Title: prfC Peptide chain release factor 3 in Enterococcus faecalis

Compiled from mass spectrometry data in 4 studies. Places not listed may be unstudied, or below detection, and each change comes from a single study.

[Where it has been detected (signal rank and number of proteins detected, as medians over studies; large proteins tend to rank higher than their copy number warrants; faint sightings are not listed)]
cultured cells; no. 780 of 1700 (2 studies, 440 to 1100)
biofilm (Proteus mirabilis with Enterococcus faecalis); no. 1600 of 5000 (1 study)

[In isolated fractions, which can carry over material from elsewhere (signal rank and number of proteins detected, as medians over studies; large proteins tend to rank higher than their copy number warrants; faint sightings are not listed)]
cultured cells, soluble fraction; no. 420 of 1500 (1 study)